LOC123132042 Mitochondrial ATP synthase, Triticum aestivum

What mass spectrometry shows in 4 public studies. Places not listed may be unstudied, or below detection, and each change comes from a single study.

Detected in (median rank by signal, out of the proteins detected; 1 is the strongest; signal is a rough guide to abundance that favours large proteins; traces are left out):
- root; rank 140 of 6100 (1 study)
- leaf; rank 440 of 2100 (2 studies, 77 to 790)

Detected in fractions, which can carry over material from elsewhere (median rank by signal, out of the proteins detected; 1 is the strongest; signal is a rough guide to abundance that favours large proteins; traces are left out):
- leaf, chloroplasts; rank 160 of 550 (1 study)

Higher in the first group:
- drought (20% PEG-6000, 8 days) vs control [leaves of hydroponically grown wheat seedlings (cultivar Leningradskaya 6)]: 1.4x (n=3)